## Chaetomium thermophilum CTHT_0062040 (Elongator complex protein 2)

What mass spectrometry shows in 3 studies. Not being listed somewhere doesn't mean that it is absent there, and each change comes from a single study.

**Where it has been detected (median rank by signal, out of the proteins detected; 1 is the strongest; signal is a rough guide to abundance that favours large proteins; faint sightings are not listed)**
mycelium; rank 1500 of 3700 (1 study)
cultured cells; rank 2000 of 5000 (1 study)

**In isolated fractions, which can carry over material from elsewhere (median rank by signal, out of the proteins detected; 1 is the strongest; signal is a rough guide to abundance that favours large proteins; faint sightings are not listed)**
cultured cells, high-molecular-weight SEC fractions; rank 450 of 3000 (1 study)